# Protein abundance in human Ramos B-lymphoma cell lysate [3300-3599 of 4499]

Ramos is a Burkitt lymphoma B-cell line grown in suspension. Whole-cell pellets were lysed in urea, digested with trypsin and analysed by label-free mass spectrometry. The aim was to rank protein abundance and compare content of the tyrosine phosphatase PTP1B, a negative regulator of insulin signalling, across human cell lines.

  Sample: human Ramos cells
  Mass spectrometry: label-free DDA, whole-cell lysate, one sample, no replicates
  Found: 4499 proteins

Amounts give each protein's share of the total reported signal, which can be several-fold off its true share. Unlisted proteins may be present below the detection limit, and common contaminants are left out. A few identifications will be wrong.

| rank | gene | amount (ppm) |
| --- | --- | --- |
| 3300 | MIER1 | 8.2 |
| 3301 | COMMD5 | 8.2 |
| 3302 | TBC1D15 | 8.1 |
| 3303 | AKAP1 | 8.1 |
| 3304 | CDC45 | 8.1 |
| 3305 | DAPP1 | 8.1 |
| 3306 | MCEE | 8.1 |
| 3307 | NFYC | 8.1 |
| 3308 | RPF1 | 8.1 |
| 3309 | TAMM41 | 8.1 |
| 3310 | PELI1 | 8 |
| 3311 | SCRIB | 8 |
| 3312 | SNF8 | 8 |
| 3313 | CAPG | 8 |
| 3314 | TIMM50 | 8 |
| 3315 | CCNK | 8 |
| 3316 | ARK2N | 8 |
| 3317 | TTN | 8 |
| 3318 | OSBPL3 | 7.9 |
| 3319 | ZMAT2 | 7.9 |
| 3320 | RECQL5 | 7.9 |
| 3321 | ILK | 7.9 |
| 3322 | MND1 | 7.9 |
| 3323 | STIM1 | 7.8 |
| 3324 | TAOK3 | 7.8 |
| 3325 | STXBP1 | 7.8 |
| 3326 | SMARCAD1 | 7.8 |
| 3327 | UIMC1 | 7.8 |
| 3328 | PUM2 | 7.8 |
| 3329 | SRPK2 | 7.7 |
| 3330 | LDAH | 7.7 |
| 3331 | RABGGTB | 7.7 |
| 3332 | KNOP1 | 7.7 |
| 3333 | DGKZ | 7.7 |
| 3334 | POLR3E | 7.7 |
| 3335 | RAB6D | 7.7 |
| 3336 | MED10 | 7.7 |
| 3337 | MRPL42 | 7.6 |
| 3338 | CZIB | 7.6 |
| 3339 | MRI1 | 7.6 |
| 3340 | FAM120B | 7.6 |
| 3341 | TSC22D1 | 7.6 |
| 3342 | SCAF8 | 7.6 |
| 3343 | CCDC32 | 7.6 |
| 3344 | ACBD7 | 7.6 |
| 3345 | MAP7D1 | 7.5 |
| 3346 | TRUB1 | 7.5 |
| 3347 | MRM3 | 7.5 |
| 3348 | ANAPC10 | 7.5 |
| 3349 | PDRG1 | 7.5 |
| 3350 | ALKBH4 | 7.5 |
| 3351 | DIAPH3 | 7.5 |
| 3352 | NUF2 | 7.5 |
| 3353 | MAD1L1 | 7.5 |
| 3354 | RUFY1 | 7.5 |
| 3355 | HEBP2 | 7.5 |
| 3356 | PPFIBP1 | 7.4 |
| 3357 | KEAP1 | 7.4 |
| 3358 | SUPV3L1 | 7.4 |
| 3359 | ARL6 | 7.4 |
| 3360 | LIMA1 | 7.4 |
| 3361 | PI4KA | 7.4 |
| 3362 | SLX9 | 7.4 |
| 3363 | MRPL52 | 7.4 |
| 3364 | TP63 | 7.4 |
| 3365 | SCAF1 | 7.4 |
| 3366 | OBI1 | 7.4 |
| 3367 | CPEB4 | 7.4 |
| 3368 | FTH1 | 7.3 |
| 3369 | AKAP17A | 7.3 |
| 3370 | DPH2 | 7.3 |
| 3371 | MECR | 7.3 |
| 3372 | MICOS13 | 7.3 |
| 3373 | DUSP22 | 7.3 |
| 3374 | INTS12 | 7.3 |
| 3375 | CADM1 | 7.2 |
| 3376 | ADD3 | 7.2 |
| 3377 | IMP4 | 7.2 |
| 3378 | DIAPH2 | 7.2 |
| 3379 | MBD3 | 7.2 |
| 3380 | RGCC | 7.2 |
| 3381 | PSMC3IP | 7.2 |
| 3382 | MAX | 7.1 |
| 3383 | IRF5 | 7.1 |
| 3384 | ENPP4 | 7.1 |
| 3385 | GFM2 | 7.1 |
| 3386 | NDUFAF4 | 7.1 |
| 3387 | WASHC2A | 7.1 |
| 3388 | RBMXL1 | 7.1 |
| 3389 | VPS53 | 7 |
| 3390 | EMC4 | 7 |
| 3391 | AAR2 | 7 |
| 3392 | NOPCHAP1 | 7 |
| 3393 | NACC1 | 7 |
| 3394 | HSD17B7 | 7 |
| 3395 | GLCCI1 | 7 |
| 3396 | IRF2BP1 | 7 |
| 3397 | INTS7 | 7 |
| 3398 | AGFG1 | 6.9 |
| 3399 | EIF2AK3 | 6.9 |
| 3400 | NAT1 | 6.9 |
| 3401 | EXOC2 | 6.9 |
| 3402 | NADK | 6.9 |
| 3403 | MIA3 | 6.9 |
| 3404 | NCOA3 | 6.9 |
| 3405 | METTL14 | 6.9 |
| 3406 | NSRP1 | 6.8 |
| 3407 | ZNF592 | 6.8 |
| 3408 | CASP2 | 6.8 |
| 3409 | UBE2L6 | 6.8 |
| 3410 | SKA1 | 6.8 |
| 3411 | STAT5B | 6.8 |
| 3412 | SHCBP1 | 6.8 |
| 3413 | MAGT1 | 6.8 |
| 3414 | CSNK1D | 6.8 |
| 3415 | POLG2 | 6.8 |
| 3416 | ISCU | 6.7 |
| 3417 | LAT2 | 6.7 |
| 3418 | PYROXD1 | 6.7 |
| 3419 | DCP1A | 6.7 |
| 3420 | C5orf22 | 6.7 |
| 3421 | ZMYM2 | 6.7 |
| 3422 | ARHGAP15 | 6.7 |
| 3423 | SDE2 | 6.7 |
| 3424 | RAB30 | 6.7 |
| 3425 | CENPU | 6.7 |
| 3426 | MAP2K2 | 6.7 |
| 3427 | SPCS1 | 6.6 |
| 3428 | DHX33 | 6.6 |
| 3429 | APOBEC3B | 6.6 |
| 3430 | SLC12A2 | 6.6 |
| 3431 | FCF1 | 6.6 |
| 3432 | CPNE2 | 6.6 |
| 3433 | SNX12 | 6.6 |
| 3434 | MYH11 | 6.6 |
| 3435 | ATP13A1 | 6.6 |
| 3436 | ENO3 | 6.6 |
| 3437 | PHF23 | 6.6 |
| 3438 | ARID4B | 6.6 |
| 3439 | AGO2 | 6.6 |
| 3440 | ZC3H13 | 6.6 |
| 3441 | SLC5A6 | 6.6 |
| 3442 | STX17 | 6.5 |
| 3443 | PSMF1 | 6.5 |
| 3444 | DCAF8 | 6.5 |
| 3445 | MAPK8 | 6.5 |
| 3446 | TRABD | 6.5 |
| 3447 | TFAP4 | 6.5 |
| 3448 | PRUNE1 | 6.5 |
| 3449 | MTERF3 | 6.5 |
| 3450 | TRAPPC6B | 6.5 |
| 3451 | PGPEP1 | 6.5 |
| 3452 | C1orf122 | 6.4 |
| 3453 | KDM3A | 6.4 |
| 3454 | MGAT2 | 6.4 |
| 3455 | ARHGAP25 | 6.4 |
| 3456 | CBR4 | 6.4 |
| 3457 | THAP11 | 6.4 |
| 3458 | CDK5RAP1 | 6.4 |
| 3459 | WDR89 | 6.4 |
| 3460 | TSEN54 | 6.4 |
| 3461 | UTP23 | 6.3 |
| 3462 | PMM1 | 6.3 |
| 3463 | UBE2E1 | 6.3 |
| 3464 | DNTTIP2 | 6.3 |
| 3465 | LRRC14B | 6.3 |
| 3466 | IGSF8 | 6.3 |
| 3467 | B4GALT1 | 6.3 |
| 3468 | METTL2A | 6.2 |
| 3469 | EVI2B | 6.2 |
| 3470 | WASHC3 | 6.2 |
| 3471 | AIDA | 6.2 |
| 3472 | NDUFS7 | 6.2 |
| 3473 | NSUN4 | 6.2 |
| 3474 | ESCO2 | 6.2 |
| 3475 | LRPAP1 | 6.2 |
| 3476 | PPCS | 6.2 |
| 3477 | ALG5 | 6.2 |
| 3478 | NBEAL2 | 6.1 |
| 3479 | SLC25A12 | 6.1 |
| 3480 | RACGAP1 | 6.1 |
| 3481 | DDX19B | 6.1 |
| 3482 | AHCYL2 | 6.1 |
| 3483 | IMP3 | 6.1 |
| 3484 | RABAC1 | 6.1 |
| 3485 | GOPC | 6.1 |
| 3486 | LZTFL1 | 6.1 |
| 3487 | LEF1 | 6 |
| 3488 | WAC | 6 |
| 3489 | ARID2 | 6 |
| 3490 | ATAD1 | 6 |
| 3491 | NSMCE2 | 6 |
| 3492 | DCAF11 | 6 |
| 3493 | HDAC7 | 6 |
| 3494 | HIGD1A | 5.9 |
| 3495 | FBXO7 | 5.9 |
| 3496 | PRRC2B | 5.9 |
| 3497 | ZNF330 | 5.9 |
| 3498 | SPAG5 | 5.9 |
| 3499 | ZBTB7A | 5.9 |
| 3500 | FASTKD5 | 5.9 |
| 3501 | NUP188 | 5.9 |
| 3502 | MRTFA | 5.9 |
| 3503 | ACTR6 | 5.9 |
| 3504 | MEF2D | 5.9 |
| 3505 | POLR3B | 5.9 |
| 3506 | NDUFA7 | 5.9 |
| 3507 | AP2S1 | 5.9 |
| 3508 | MORC3 | 5.9 |
| 3509 | PIK3CD | 5.8 |
| 3510 | INTS2 | 5.8 |
| 3511 | MALT1 | 5.8 |
| 3512 | CHD3 | 5.8 |
| 3513 | GNE | 5.8 |
| 3514 | BCL2L13 | 5.8 |
| 3515 | NRF1 | 5.8 |
| 3516 | MON2 | 5.8 |
| 3517 | CEP85 | 5.8 |
| 3518 | MYD88 | 5.8 |
| 3519 | FOXO1 | 5.7 |
| 3520 | WDR41 | 5.7 |
| 3521 | GTPBP3 | 5.7 |
| 3522 | DOCK10 | 5.7 |
| 3523 | ZGPAT | 5.7 |
| 3524 | PLOD1 | 5.7 |
| 3525 | NDUFAF7 | 5.7 |
| 3526 | SPOUT1 | 5.7 |
| 3527 | TFDP1 | 5.7 |
| 3528 | POLG | 5.6 |
| 3529 | ATE1 | 5.6 |
| 3530 | PMS2 | 5.6 |
| 3531 | PPP2CB | 5.6 |
| 3532 | NCKIPSD | 5.6 |
| 3533 | CPPED1 | 5.6 |
| 3534 | WDR75 | 5.6 |
| 3535 | PAX5 | 5.6 |
| 3536 | GPX4 | 5.6 |
| 3537 | BUD13 | 5.6 |
| 3538 | TTC33 | 5.6 |
| 3539 | C8orf82 | 5.6 |
| 3540 | TAF5 | 5.6 |
| 3541 | UBR2 | 5.5 |
| 3542 | DDX31 | 5.5 |
| 3543 | URB2 | 5.5 |
| 3544 | GLRX2 | 5.5 |
| 3545 | MIS18A | 5.5 |
| 3546 | SPG21 | 5.5 |
| 3547 | ARFGAP1 | 5.5 |
| 3548 | INTS4 | 5.5 |
| 3549 | STK38 | 5.5 |
| 3550 | DNAJC17 | 5.5 |
| 3551 | BET1 | 5.5 |
| 3552 | POLR3K | 5.5 |
| 3553 | PPP2R2D | 5.5 |
| 3554 | SLC25A10 | 5.4 |
| 3555 | RNF220 | 5.4 |
| 3556 | STARD4 | 5.4 |
| 3557 | ASB6 | 5.4 |
| 3558 | ASL | 5.4 |
| 3559 | CPT1A | 5.4 |
| 3560 | ATG4A | 5.4 |
| 3561 | FAM111A | 5.4 |
| 3562 | TRIM65 | 5.4 |
| 3563 | KIFBP | 5.4 |
| 3564 | DHCR7 | 5.4 |
| 3565 | BLOC1S3 | 5.4 |
| 3566 | GSE1 | 5.3 |
| 3567 | ELOA | 5.3 |
| 3568 | NSUN6 | 5.3 |
| 3569 | NME7 | 5.3 |
| 3570 | KLC4 | 5.3 |
| 3571 | CEP43 | 5.3 |
| 3572 | OTULIN | 5.3 |
| 3573 | HRAS | 5.3 |
| 3574 | LYRM4 | 5.3 |
| 3575 | VPS36 | 5.3 |
| 3576 | UNG | 5.3 |
| 3577 | KLHL6 | 5.3 |
| 3578 | HEXA | 5.3 |
| 3579 | METTL17 | 5.3 |
| 3580 | GOLGA4 | 5.3 |
| 3581 | NDC1 | 5.3 |
| 3582 | GPATCH11 | 5.3 |
| 3583 | CISD1 | 5.3 |
| 3584 | USP28 | 5.2 |
| 3585 | NMNAT1 | 5.2 |
| 3586 | PCYOX1L | 5.2 |
| 3587 | PDCD2L | 5.2 |
| 3588 | LIMS1 | 5.2 |
| 3589 | USP3 | 5.2 |
| 3590 | UTP25 | 5.2 |
| 3591 | SCYL2 | 5.2 |
| 3592 | ADPGK | 5.2 |
| 3593 | ARAF | 5.2 |
| 3594 | GCFC2 | 5.2 |
| 3595 | TGFB1 | 5.2 |
| 3596 | TBC1D10B | 5.1 |
| 3597 | VPS25 | 5.1 |
| 3598 | MVK | 5.1 |
| 3599 | VPS35L | 5.1 |